Title: Chlorocebus sabaeus 2-5-oligoadenylate synthetase 3 (OAS3)

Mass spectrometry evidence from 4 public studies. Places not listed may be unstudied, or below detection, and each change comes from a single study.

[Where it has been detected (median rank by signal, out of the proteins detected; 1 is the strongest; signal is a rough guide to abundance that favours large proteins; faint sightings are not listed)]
- Vero E6 cells (Chlorocebus sabaeus with Severe acute respiratory syndrome coronavirus 2) [no. 1300 of 4400 (3 studies, 980 to 2300)]
- Vero E6 cells [no. 1600 of 5100 (2 studies, 870 to 2300)]
- COS-7 cells [no. 2800 of 7900 (1 study)]